Reticulon (RTN3), Equus caballus [A0A3Q2HG95]

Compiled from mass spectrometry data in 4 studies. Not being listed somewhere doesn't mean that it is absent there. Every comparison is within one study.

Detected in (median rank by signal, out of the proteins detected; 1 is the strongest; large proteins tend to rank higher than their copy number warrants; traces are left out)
left atrium [no. 650 of 2800 (2 studies, 370 to 920)]
superficial digital flexor tendon [no. 850 of 4600 (1 study)]
deep digital flexor tendon [no. 840 of 3900 (1 study)]
common digital extensor tendon [no. 870 of 3800 (1 study)]
right atrium [no. 1300 of 3000 (1 study)]
left ventricle [no. 1400 of 2700 (1 study)]
myofibroblasts [no. 1900 of 3200 (1 study)]